Uncharacterized protein At5g46420 (At5g46420) in Arabidopsis thaliana [AT5G46420]

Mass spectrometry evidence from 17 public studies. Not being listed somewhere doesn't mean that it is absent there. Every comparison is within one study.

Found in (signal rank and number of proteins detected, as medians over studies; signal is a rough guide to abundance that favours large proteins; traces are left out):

seedling — #2100 of 5600 (8 studies, middle half 1900 to 2500)
shoot — #2600 of 6000 (3 studies, 2300 to 3400)
leaf — #2200 of 3100 (1 study)
whole plant — #3100 of 4900 (3 studies, 2400 to 4000)

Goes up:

seedlings of Arabidopsis thaliana Col-0; clpc1 mutant vs wild type: 2.5-fold (n=3)
seedlings of Arabidopsis thaliana Col-0; gun1-101 clpc1 double mutant (20 days) vs wild type (11 days): 1.7-fold (n=3)
whole seedlings of Arabidopsis thaliana Col-0 grown 3 days in the dark; 24 h white light vs 0 h (etiolated): 2.9-fold (n=3)
whole seedlings of Arabidopsis thaliana Col-0 grown 3 days in the dark; 48 h white light vs 0 h (etiolated): 3.9-fold (n=3)
whole seedlings of Arabidopsis thaliana Col-0 grown 3 days in the dark; 72 h white light vs 0 h (etiolated): 4.1-fold (n=3)
whole seedlings of Arabidopsis thaliana Col-0 grown 3 days in the dark; 96 h white light vs 0 h (etiolated): 3.8-fold (n=3)
3-day-old Arabidopsis thaliana seedlings; bpg2-2 mutant vs wild type: 2.7-fold (n=3)
3-day-old Arabidopsis thaliana seedlings; heterozygous uS10c deletion vs wild type: 1.9-fold (n=3)

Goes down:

seeds of Arabidopsis thaliana accession Cvi-0 vs seeds of Arabidopsis thaliana accession Col-0; Cvi-0 vs Col-0, imbibed seeds, monosomal fraction: 4-fold (n=3)
Arabidopsis thaliana Col-0 plants; carbon starvation vs control with carbon: 1.8-fold (n=4)
Arabidopsis thaliana Col-0 plants; nitrogen starvation vs control with nitrogen: 14-fold (n=4)
Arabidopsis thaliana plants; carbon starvation vs control with carbon, in atg5 knockout: 8.5-fold (n=4)
Arabidopsis thaliana plants; nitrogen starvation vs control with nitrogen, in atg5 knockout: 22-fold (n=4); this study has 4 more such comparisons